# INO4, Protein INO4 in Saccharomyces cerevisiae

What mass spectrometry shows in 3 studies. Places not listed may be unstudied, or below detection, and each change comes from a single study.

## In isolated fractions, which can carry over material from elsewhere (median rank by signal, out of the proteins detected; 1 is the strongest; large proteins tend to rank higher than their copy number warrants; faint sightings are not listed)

• cultured cells, 24,000 g pellet — rank 890 of 3400 (1 study)
• cultured cells, 12,000 g pellet — rank 1100 of 3600 (1 study)

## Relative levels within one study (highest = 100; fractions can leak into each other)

• fractions of cultured cells: 24,000 g pellet 100, 12,000 g pellet 56, 78,000 g pellet 56, 6,000 g pellet 50, down to 1,000 g pellet 37

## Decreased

• chromatin fraction of alpha-factor G1-arrested Saccharomyces cerevisiae cells | Zeocin vs untreated, in wild-type cells | 1.7-fold (n=3)

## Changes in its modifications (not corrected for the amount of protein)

• S118 phosphorylation (P13902): Saccharomyces cerevisiae wild-type cells grown in synthetic dextrose complete medium | nitrogen starvation vs exponential growth, wild type | 1.6-fold higher (n=6)